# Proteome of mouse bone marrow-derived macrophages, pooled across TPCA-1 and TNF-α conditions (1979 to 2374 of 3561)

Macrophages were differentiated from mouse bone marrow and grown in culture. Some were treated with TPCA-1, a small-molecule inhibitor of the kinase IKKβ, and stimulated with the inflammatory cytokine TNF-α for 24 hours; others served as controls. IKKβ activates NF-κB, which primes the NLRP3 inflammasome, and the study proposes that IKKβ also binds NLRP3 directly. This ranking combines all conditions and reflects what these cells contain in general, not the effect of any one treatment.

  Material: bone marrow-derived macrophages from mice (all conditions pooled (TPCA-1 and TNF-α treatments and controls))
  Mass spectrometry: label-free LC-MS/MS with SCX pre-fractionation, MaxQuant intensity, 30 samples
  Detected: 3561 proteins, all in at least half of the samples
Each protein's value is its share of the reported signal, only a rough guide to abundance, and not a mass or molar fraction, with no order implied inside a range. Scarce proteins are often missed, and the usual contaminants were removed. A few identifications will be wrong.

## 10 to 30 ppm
  Abcb1b/Abcb1a (ATP-dependent translocase ABCB1)
  Abcd3 (ATP-binding cassette sub-family D member 3)
  Acat2 (Acetyl-CoA acetyltransferase, cytosolic)
  Adam9 (Disintegrin and metalloproteinase domain-containing protein 9)
  Adi1 (Acireductone dioxygenase)
  Ado (2-aminoethanethiol dioxygenase)
  Adrm1 (Proteasomal ubiquitin receptor ADRM1)
  Adss1 (Adenylosuccinate synthetase isozyme 1)
  Afdn (Afadin)
  Agk (Acylglycerol kinase, mitochondrial)
  Aimp2 (Aminoacyl tRNA synthase complex-interacting multifunctional protein 2)
  Akap8 (A-kinase anchor protein 8)
  Akr1c13 (Aldo-keto reductase family 1 member C13)
  Aldoc (Fructose-bisphosphate aldolase C)
  Ankhd1 (Ankyrin repeat and KH domain containing 1)
  Antxr2 (Anthrax toxin receptor 2)
  Ap1s2 (AP complex subunit sigma)
  Apip (Methylthioribulose-1-phosphate dehydratase)
  Arhgef6 (Rho guanine nucleotide exchange factor 6)
  Arih1 (E3 ubiquitin-protein ligase ARIH1)
  Arln (Sarcoplasmic/endoplasmic reticulum calcium ATPase regulator ARLN)
  Armc1 (Armadillo repeat-containing protein 1)
  Armc10 (Armadillo repeat-containing protein 10)
  Atg3 (Ubiquitin-like-conjugating enzyme ATG3)
  Atl2 (Atlastin-2)
  Atp2a3 (Sarcoplasmic/endoplasmic reticulum calcium ATPase 3)
  Atp2b3 (Calcium-transporting ATPase)
  Atp2c1 (Calcium-transporting ATPase type 2C member 1)
  Atp5mf (ATP synthase F(0) complex subunit f, mitochondrial)
  Atrx (Transcriptional regulator ATRX)
  Begain (Brain-enriched guanylate kinase-associated protein)
  Bloc1s2 (Biogenesis of lysosome-related organelles complex 1 subunit 2)
  Borcs6 (BLOC-1-related complex subunit 6)
  Brd4/Brd3 (Bromodomain-containing protein 4)
  Btf3l4 (Transcription factor BTF3 homolog 4)
  Cad (Multifunctional protein CAD)
  Cbl (E3 ubiquitin-protein ligase CBL)
  Ccdc22 (Coiled-coil domain-containing protein 22)
  Ccdc88b (Coiled-coil domain-containing protein 88B)
  Ccdc90b (Coiled-coil domain-containing protein 90B, mitochondrial)
  Ccz1 (Vacuolar fusion protein CCZ1 homolog)
  Cd200r1 (Cell surface glycoprotein CD200 receptor 1)
  Cd82 (CD82 antigen)
  Cdc5l (Cell division cycle 5-like protein)
  Cdk11b (Cyclin-dependent kinase 11B)
  Cdk6 (Cyclin-dependent kinase 6)
  Chchd5 (Coiled-coil-helix-coiled-coil-helix domain-containing protein 5)
  Chd8 (Chromodomain-helicase-DNA-binding protein 8)
  Chid1 (Chitinase domain-containing protein 1)
  Clpx (ATP-dependent clpX-like chaperone, mitochondrial)
  Cnbp (CCHC-type zinc finger nucleic acid binding protein)
  Cnot1 (CCR4-NOT transcription complex subunit 1)
  Cog3 (Conserved oligomeric Golgi complex subunit 3)
  Cog6 (Conserved oligomeric Golgi complex subunit 6)
  Commd1 (COMM domain-containing protein 1)
  Commd6 (COMM domain-containing protein 6)
  Commd8 (COMM domain-containing protein 8)
  Copg2 (Coatomer subunit gamma-2)
  Cops5 (COP9 signalosome complex subunit 5)
  Cops7a (COP9 signalosome complex subunit 7a)
  Cpox (Oxygen-dependent coproporphyrinogen-III oxidase, mitochondrial)
  Cpped1 (Serine/threonine-protein phosphatase CPPED1)
  Cpq (Carboxypeptidase Q)
  Cpsf1 (Cleavage and polyadenylation specificity factor subunit 1)
  Crnkl1 (Crooked neck-like protein 1)
  Cryl1 (Lambda-crystallin homolog)
  Csf2ra (Granulocyte-macrophage colony-stimulating factor receptor subunit alpha)
  Cstf1 (Cleavage stimulation factor subunit 1)
  Ctbp2 (C-terminal-binding protein 2)
  Ctps2 (CTP synthase 2)
  Cwc15 (Spliceosome-associated protein CWC15 homolog)
  Dap3 (Small ribosomal subunit protein mS29)
  Dars2 (Aspartate--tRNA ligase, mitochondrial)
  Dcps (m7GpppX diphosphatase)
  Ddi2 (Protein DDI1 homolog 2)
  Ddx41 (Probable ATP-dependent RNA helicase DDX41)
  Dek (Protein DEK)
  Dennd4c (DENN domain-containing protein 4C)
  Denr (Density-regulated protein)
  Dhcr7 (7-dehydrocholesterol reductase)
  Dkc1 (H/ACA ribonucleoprotein complex subunit DKC1)
  Dlg1 (Disks large homolog 1)
  Dmxl1 (DmX-like protein 1)
  Dnajb4 (DnaJ homolog subfamily B member 4)
  Dnajc10 (DnaJ homolog subfamily C member 10)
  Dnajc11 (DnaJ homolog subfamily C member 11)
  Dnpep (Aspartyl aminopeptidase)
  Dok2 (Docking protein 2)
  Dpf2 (Zinc finger protein ubi-d4)
  Dtx3l (E3 ubiquitin-protein ligase DTX3L)
  Edc4 (Enhancer of mRNA-decapping protein 4)
  Eef1e1 (Eukaryotic translation elongation factor 1 epsilon-1)
  Efr3a (Protein EFR3 homolog A)
  Eif2b5 (Translation initiation factor eIF2B subunit epsilon)
  Eif2s3y (Eukaryotic translation initiation factor 2 subunit 3, Y-linked)
  Eif3k (Eukaryotic translation initiation factor 3 subunit K)
  Elmo2 (Engulfment and cell motility protein 2)
  Elp1 (Elongator complex protein 1)
  Eny2 (Transcription and mRNA export factor ENY2)
  Exoc1 (Exocyst complex component 1)
  Exoc7 (Exocyst complex component 7)
  Exosc8 (Exosome complex component RRP43)
  Ezr (Ezrin)
  Fam234a (Protein FAM234A)
  Fam3a (Protein FAM3A)
  Fam50a (Protein FAM50A)
  Fam98b (Protein FAM98B)
  Fcgr3 (Fc receptor, IgG, low affinity III)
  Fcho2 (F-BAR domain only protein 2)
  Fcrl2 (Fc receptor like 2)
  Flnb (Filamin-B)
  Fndc3b (Fibronectin type III domain-containing protein 3B)
  Frmd8 (FERM domain-containing protein 8)
  Gabarapl2 (Gamma-aminobutyric acid receptor-associated protein-like 2)
  Gadd45gip1 (Large ribosomal subunit protein mL64)
  Galm (Galactose mutarotase)
  Galnt2 (Polypeptide N-acetylgalactosaminyltransferase 2)
  Gbe1 (1,4-alpha-glucan-branching enzyme)
  Gbf1 (Golgi-specific brefeldin A-resistance guanine nucleotide exchange factor 1)
  Gcc1 (GRIP and coiled-coil domain-containing protein 1)
  Gcdh (Glutaryl-CoA dehydrogenase, mitochondrial)
  Gcsh (Glycine cleavage system H protein, mitochondrial)
  Gfus (GDP-L-fucose synthase)
  Gmds (GDP-mannose 4,6 dehydratase)
  Gmfb (Glia maturation factor beta)
  Gorasp1 (Golgi reassembly-stacking protein 1)
  Gphn (Gephyrin)
  Gpsm3 (G-protein-signaling modulator 3)
  Gramd1b (Protein Aster-B)
  Grhpr (Glyoxylate reductase/hydroxypyruvate reductase)
  Grid2 (Glutamate receptor ionotropic, delta-2)
  Gsk3b (Glycogen synthase kinase-3 beta)
  Hacd3 (Very-long-chain (3R)-3-hydroxyacyl-CoA dehydratase 3)
  Hagh (Hydroxyacylglutathione hydrolase, mitochondrial)
  Hars2 (Histidine--tRNA ligase, mitochondrial)
  Hccs (Holocytochrome c-type synthase)
  Heatr1 (HEAT repeat-containing protein 1)
  Hebp1 (Heme-binding protein 1)
  Hmga1 (High mobility group protein HMG-I/HMG-Y)
  Hnrnpa0 (Heterogeneous nuclear ribonucleoprotein A0)
  Hnrnph3 (Heterogeneous nuclear ribonucleoprotein H3)
  Hnrnpll (Heterogeneous nuclear ribonucleoprotein L-like)
  Hook3 (Protein Hook homolog 3)
  Hs1bp3 (HCLS1-binding protein 3)
  Hsdl2 (Hydroxysteroid dehydrogenase-like protein 2)
  Hspa14 (Heat shock 70 kDa protein 14)
  Hspa1a/Hspa1b (Heat shock 70 kDa protein 1A)
  Huwe1 (E3 ubiquitin-protein ligase HUWE1)
  Hvcn1 (Voltage-gated hydrogen channel 1)
  Iba57 (Iron-sulfur cluster assembly factor IBA57, mitochondrial)
  Idi1 (Isopentenyl-diphosphate Delta-isomerase 1)
  Ifi47 (GTP-binding protein)
  Igbp1 (Immunoglobulin-binding protein 1)
  Igf2bp2 (Insulin-like growth factor 2 mRNA-binding protein 2)
  Igsf8 (Immunoglobulin superfamily member 8)
  Ikbke (Inhibitor of nuclear factor kappa-B kinase subunit epsilon)
  Ikbkg (NF-kappa-B essential modulator)
  Impdh1 (Inosine-5'-monophosphate dehydrogenase 1)
  Ipo7 (Importin-7)
  Irgm2 (Immunity-related GTPase family M protein 2)
  Isg15 (Ubiquitin-like protein ISG15)
  Jpt2 (Jupiter microtubule associated homolog 2)
  Kiaa2013 (Uncharacterized protein KIAA2013)
  Kif3a (Kinesin-like protein KIF3A)
  Kif3b (Kinesin-like protein KIF3B)
  Kpna6 (Importin subunit alpha-7)
  Krr1 (KRR1 small subunit processome component homolog)
  Lin7c (Protein lin-7 homolog C)
  Lnpk (Endoplasmic reticulum junction formation protein lunapark)
  Lrch1 (Leucine-rich repeat and calponin homology domain-containing protein 1)
  Lrrc47 (Leucine-rich repeat-containing protein 47)
  Lrrfip2 (Leucine-rich repeat flightless-interacting protein 2)
  Lsm3 (U6 snRNA-associated Sm-like protein LSm3)
  Lss (Lanosterol synthase)
  Mad1l1 (Mitotic spindle assembly checkpoint protein MAD1)
  Man2c1 (Alpha-mannosidase 2C1)
  Maoa (Amine oxidase [flavin-containing] A)
  Mark2 (Serine/threonine-protein kinase MARK2)
  Mavs (Mitochondrial antiviral-signaling protein)
  Mccc2 (Methylcrotonoyl-CoA carboxylase beta chain, mitochondrial)
  Mcm3 (DNA replication licensing factor MCM3)
  Mcm7 (DNA replication licensing factor MCM7)
  Metap1 (Methionine aminopeptidase 1)
  Mlkl (Mixed lineage kinase domain-like protein)
  Mob1a/Mob1b (MOB kinase activator 1A)
  Mogs (Mannosyl-oligosaccharide glucosidase)
  Mroh1 (Maestro heat-like repeat-containing protein family member 1)
  Mrpl13 (Large ribosomal subunit protein uL13m)
  Mrpl18 (Large ribosomal subunit protein uL18m)
  Mrpl22 (Large ribosomal subunit protein uL22m)
  Mrpl37 (Large ribosomal subunit protein mL37)
  Mrpl45 (Large ribosomal subunit protein mL45)
  Mrpl53 (Large ribosomal subunit protein mL53)
  Mrps18b (Small ribosomal subunit protein mS40)
  Mrps5 (Small ribosomal subunit protein uS5m)
  Mrrf (Ribosome-recycling factor, mitochondrial)
  Mrto4 (mRNA turnover protein 4 homolog)
  Mtx1 (Metaxin-1)
  Myef2 (Myelin expression factor 2)
  Naa50 (N-alpha-acetyltransferase 50)
  Nap1l1 (Nucleosome assembly protein 1-like 1)
  Ncln (BOS complex subunit NCLN)
  Ndufa13 (NADH dehydrogenase [ubiquinone] 1 alpha subcomplex subunit 13)
  Neu1 (Sialidase-1)
  Nfxl1 (Nuclear transcription factor, X-box binding-like 1)
  Nipsnap1 (Protein NipSnap homolog 1)
  Nit1 (Deaminated glutathione amidase)
  Nlrx1 (NLR family member X1)
  Nmral1 (NmrA-like family domain-containing protein 1)
  Noc2l (Nucleolar complex protein 2 homolog)
  Nol11 (Nucleolar protein 11)
  Nolc1 (Nucleolar and coiled-body phosphoprotein 1)
  Notch2 (Neurogenic locus notch homolog protein 2)
  Npl (N-acetylneuraminate lyase)
  Nrdc (Nardilysin)
  Nrp2 (Neuropilin-2)
  Nt5c2 (Cytosolic purine 5'-nucleotidase)
  Nt5c3a (Cytosolic 5'-nucleotidase 3A)
  Nudt2 (Bis(5'-nucleosyl)-tetraphosphatase [asymmetrical])
  Nudt5 (ADP-sugar pyrophosphatase)
  Nufip2 (FMR1-interacting protein NUFIP2)
  Nup107 (Nuclear pore complex protein Nup107)
  Nup43 (Nucleoporin Nup43)
  Nxf1 (Nuclear RNA export factor 1)
  Oas3 (2'-5'-oligoadenylate synthase 3)
  Ociad1 (OCIA domain-containing protein 1)
  Osbpl11 (Oxysterol-binding protein-related protein 11)
  Ostm1 (Osteopetrosis-associated transmembrane protein 1)
  Otub1 (Ubiquitin thioesterase OTUB1)
  Oxsm (3-oxoacyl-[acyl-carrier-protein] synthase, mitochondrial)
  Oxsr1 (Serine/threonine-protein kinase OSR1)
  P2rx7 (P2X purinoceptor 7)
  Parp9 (Protein mono-ADP-ribosyltransferase PARP9)
  Pc (Pyruvate carboxylase, mitochondrial)
  Pctp (Phosphatidylcholine transfer protein)
  Pcyt1a (Choline-phosphate cytidylyltransferase A)
  Pdcl3 (Phosducin-like protein 3)
  Pde12 (2',5'-phosphodiesterase 12)
  Pdp1 ([Pyruvate dehydrogenase [acetyl-transferring]]-phosphatase 1, mitochondrial)
  Pea15 (Astrocytic phosphoprotein PEA-15)
  Pes1 (Pescadillo homolog)
  Pfdn6 (Prefoldin subunit 6)
  Pfkl (ATP-dependent 6-phosphofructokinase, liver type)
  Phpt1 (14 kDa phosphohistidine phosphatase)
  Pigt (GPI-anchor transamidase component PIGT)
  Pik3r4 (Phosphoinositide 3-kinase regulatory subunit 4)
  Pin4 (Peptidyl-prolyl cis-trans isomerase NIMA-interacting 4)
  Pitpnb (Phosphatidylinositol transfer protein beta isoform)
  Plgrkt (Plasminogen receptor (KT))
  Plpbp (Pyridoxal phosphate homeostasis protein)
  Pls3 (Plastin-3)
  Plxnd1 (Plexin-D1)
  Poglut2 (Protein O-glucosyltransferase 2)
  Poldip2 (Polymerase delta-interacting protein 2)
  Polr2h (DNA-directed RNA polymerases I, II, and III subunit RPABC3)
  Ppih (Peptidyl-prolyl cis-trans isomerase H)
  Ppm1h (Protein phosphatase 1H)
  Ppox (Protoporphyrinogen oxidase)
  Ppp1r12c (Protein phosphatase 1 regulatory subunit 12C)
  Ppp1r2 (Protein phosphatase inhibitor 2)
  Ppp1r7 (Protein phosphatase 1 regulatory subunit 7)
  Ppp2r5a (Serine/threonine-protein phosphatase 2A 56 kDa regulatory subunit alpha isoform)
  Ppp3r1 (Calcineurin subunit B type 1)
  Ppp5c (Serine/threonine-protein phosphatase 5)
  Prex1 (Phosphatidylinositol 3,4,5-trisphosphate-dependent Rac exchanger 1 protein)
  Prkaa1 (5'-AMP-activated protein kinase catalytic subunit alpha-1)
  Prkar2b (cAMP-dependent protein kinase type II-beta regulatory subunit)
  Prkra (Interferon-inducible double-stranded RNA-dependent protein kinase activator A)
  Prmt5 (Protein arginine N-methyltransferase 5)
  Prorsd1 (Prolyl-tRNA synthetase associated domain-containing protein 1)
  Prpf3 (U4/U6 small nuclear ribonucleoprotein Prp3)
  Prpf31 (U4/U6 small nuclear ribonucleoprotein Prp31)
  Prpf38a (Pre-mRNA-splicing factor 38A)
  Prps1 (Ribose-phosphate pyrophosphokinase 1)
  Psmd9 (26S proteasome non-ATPase regulatory subunit 9)
  Ptgr3 (Prostaglandin reductase-3)
  Ptpn11 (Tyrosine-protein phosphatase non-receptor type 11)
  Ptpn12 (Tyrosine-protein phosphatase non-receptor type 12)
  Ptpra (Receptor-type tyrosine-protein phosphatase alpha)
  Pym1 (Partner of Y14 and mago)
  Rab12 (Ras-related protein Rab-12)
  Rab33b/Rab33a (Ras-related protein Rab-33B)
  Rab3gap1 (Rab3 GTPase-activating protein catalytic subunit)
  Rab4b (Ras-related protein Rab-4B)
  Rab5b (Ras-related protein Rab-5B)
  Rad50 (DNA repair protein RAD50)
  Rai14 (Ankycorbin)
  Ranbp10 (Ran-binding protein 10)
  Rbbp7 (Histone-binding protein RBBP7)
  Rbm15 (RNA-binding protein 15)
  Rbm28 (RNA-binding protein 28)
  Rbm39 (RNA-binding protein 39)
  Rbm47 (RNA-binding protein 47)
  Rbx1 (E3 ubiquitin-protein ligase RBX1)
  Rela (Transcription factor p65)
  Reps1 (RalBP1-associated Eps domain-containing protein 1)
  Rfc2 (Replication factor C subunit 2)
  Rhot1 (Mitochondrial Rho GTPase 1)
  Rilpl2 (RILP-like protein 2)
  Rmdn3 (Regulator of microtubule dynamics protein 3)
  Rnaset2b/Rnaset2a (Ribonuclease T2-B)
  Rpl29 (Large ribosomal subunit protein eL29)
  Samm50 (Sorting and assembly machinery component 50 homolog)
  Sart1 (U4/U6.U5 tri-snRNP-associated protein 1)
  Sart3 (Spliceosome associated factor 3, U4/U6 recycling protein)
  Scarb2 (Lysosome membrane protein 2)
  Sco1 (Protein SCO1 homolog, mitochondrial)
  Sec23a (Protein transport protein Sec23A)
  Sec24b (SEC24 homolog B, COPII coat complex component)
  Sec61b (Protein transport protein Sec61 subunit beta)
  Septin6 (Septin-6)
  Serhl (Serine hydrolase-like protein)
  Slc25a20 (Mitochondrial carnitine/acylcarnitine carrier protein)
  Slc7a8 (Large neutral amino acids transporter small subunit 2)
  Smap1 (Stromal membrane-associated protein 1)
  Smg1 (Serine/threonine-protein kinase SMG1)
  Sms (Spermine synthase)
  Snapin (SNARE-associated protein Snapin)
  Snf8 (Vacuolar-sorting protein SNF8)
  Snrpc (U1 small nuclear ribonucleoprotein C)
  Snrpd1 (Small nuclear ribonucleoprotein Sm D1)
  Snx17 (Sorting nexin-17)
  Snx30 (Sorting nexin-30)
  Sord (Sorbitol dehydrogenase)
  Srp14 (Signal recognition particle 14 kDa protein)
  Srp9 (Signal recognition particle 9 kDa protein)
  Srsf9 (Serine/arginine-rich splicing factor 9)
  Stat2 (Signal transducer and activator of transcription 2)
  Stat3 (Signal transducer and activator of transcription 3)
  Stat5b (Signal transducer and activator of transcription 5B)
  Stk10 (Serine/threonine-protein kinase 10)
  Stk38 (Serine/threonine-protein kinase 38)
  Strn3 (Striatin-3)
  Strn4 (Striatin-4)
  Stx2 (Syntaxin-2)
  Stx6 (Syntaxin-6)
  Stxbp5 (Syntaxin-binding protein 5)
  Sugt1 (Protein SGT1 homolog)
  Sumf2 (Inactive C-alpha-formylglycine-generating enzyme 2)
  Surf6 (Surfeit locus protein 6)
  Sympk (Symplekin)
  Syne2 (Nesprin-2)
  Synj2bp (Synaptojanin-2-binding protein)
  Tbl2 (Transducin beta-like protein 2)
  Tecpr1 (Tectonin beta-propeller repeat-containing protein 1)
  Tha1 (L-threonine aldolase)
  Thoc3 (THO complex subunit 3)
  Thoc5 (THO complex subunit 5 homolog)
  Thoc7 (THO complex subunit 7 homolog)
  Thop1 (Thimet oligopeptidase)
  Tmed3 (Transmembrane emp24 domain-containing protein 3)
  Tmem192 (Transmembrane protein 192)
  Tmx2 (Thioredoxin-related transmembrane protein 2)
  Tnip3 (TNFAIP3-interacting protein 3)
  Tnpo1 (Transportin-1)
  Tns1 (Tensin-1)
  Top2a (DNA topoisomerase 2-alpha)
  Tor1aip2 (Torsin-1A-interacting protein 2)
  Tor3a (Torsin-3A)
  Trappc12 (Trafficking protein particle complex subunit 12)
  Trappc2l (Trafficking protein particle complex subunit 2-like protein)
  Triobp (TRIO and F-actin-binding protein)
  Trmt10c (tRNA methyltransferase 10 homolog C)
  Tsnax (Translin-associated protein X)
  Ttll12 (Tubulin--tyrosine ligase-like protein 12)
  U2af1/U2af1l4 (Splicing factor U2AF 35 kDa subunit)
  Ube2g2 (Ubiquitin-conjugating enzyme E2 G2)
  Uchl1 (Ubiquitin carboxyl-terminal hydrolase isozyme L1)
  Uck1 (Uridine-cytidine kinase 1)
  Uckl1 (Uridine-cytidine kinase-like 1)
  Umps (Uridine 5'-monophosphate synthase)
  Unc93b1 (Protein unc-93 homolog B1)
  Uprt (Uracil phosphoribosyltransferase homolog)
  Usp15 (Ubiquitin carboxyl-terminal hydrolase 15)
  Usp39 (Ubiquitin carboxyl-terminal hydrolase 39)
  Usp8 (Ubiquitin carboxyl-terminal hydrolase 8)
  Utrn (Utrophin)
  Vamp7 (Vesicle-associated membrane protein 7)
  Vbp1 (Prefoldin subunit 3)
  Vps26c (Vacuolar protein sorting-associated protein 26C)
  Vps35l (VPS35 endosomal protein-sorting factor-like)
  Vps36 (Vacuolar protein-sorting-associated protein 36)
  Vps37b (Vacuolar protein sorting-associated protein 37B)
  Vps39 (Vam6/Vps39-like protein)
  Vps41 (Vacuolar protein sorting-associated protein 41 homolog)
  Vps53 (Vacuolar protein sorting-associated protein 53 homolog)
  Vrk2 (Serine/threonine-protein kinase VRK2)
  Washc5 (WASH complex subunit 5)
  Wdfy2 (WD repeat and FYVE domain-containing protein 2)
  Wdr11 (WD repeat-containing protein 11)
  Wdr18 (WD repeat-containing protein 18)
  Wdr5 (WD repeat-containing protein 5)
  Wdr81 (WD repeat-containing protein 81)
  Wdr91 (WD repeat-containing protein 91)
  Ybx3 (Y-box-binding protein 3)
  Ykt6 (Synaptobrevin homolog YKT6)